# TUB3, Tubulin alpha-3 chain in Saccharomyces cerevisiae

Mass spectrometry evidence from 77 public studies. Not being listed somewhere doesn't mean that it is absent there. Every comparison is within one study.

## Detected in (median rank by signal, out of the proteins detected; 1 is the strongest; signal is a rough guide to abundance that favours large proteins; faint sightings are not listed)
cultured cells [no. 980 of 3300 (67 studies, middle half 780 to 1200)]
meiotic cells [no. 1100 of 2600 (1 study)]
colonies [no. 1400 of 2500 (1 study)]

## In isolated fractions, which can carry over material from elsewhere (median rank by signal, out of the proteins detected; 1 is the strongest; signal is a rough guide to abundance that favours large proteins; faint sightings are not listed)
cultured cells, cytosol [no. 340 of 2600 (1 study)]
cultured cells, ribosomes [no. 300 of 1900 (1 study)]
cultured cells, soluble fraction [no. 630 of 2700 (1 study)]
cultured cells, chromatin [no. 900 of 4600 (1 study)]
cultured cells, nucleus [no. 800 of 3400 (2 studies, 630 to 970)]
cultured cells, 24,000 g pellet [no. 880 of 3400 (1 study)]
cultured cells, insoluble fraction [no. 940 of 3300 (1 study)]

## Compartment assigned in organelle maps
cytosol [yeast cells]

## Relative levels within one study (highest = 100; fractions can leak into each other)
fractions of cultured cells: 100 kDa filter retentate 100, 50 kDa filter retentate 41
fractions of cultured cells: cytosol 100, 1,000 g pellet 27, 24,000 g pellet 25, 3,000 g pellet 24, down to 78,000 g pellet 13

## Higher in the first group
nitrogen limitation (C/N 115) vs carbon limitation [Saccharomyces cerevisiae chemostat cultures at dilution rate 0.2 per hour]: 2.9-fold (n=2)

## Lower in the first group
desiccated and rehydrated soluble fraction vs total lysate [clarified lysate of Saccharomyces cerevisiae BY4742 cells from log-phase culture]: 1.9-fold (n=3)
prior heat shock vs no heat shock, 1 h glucose starvation with antimycin A [haploid Saccharomyces cerevisiae cells grown in SCD medium]: 1.7-fold (n=4)

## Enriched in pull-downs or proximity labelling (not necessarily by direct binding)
Taf2-Flag pull-down vs untagged strain [anti-FLAG pull-downs from Saccharomyces cerevisiae cells]: 2-fold (n=3)
wild-type uS5-FTP pull-down vs FTP alone [FTP affinity purifications from Saccharomyces cerevisiae cells]: quantified only in uS5 wild type (n=4)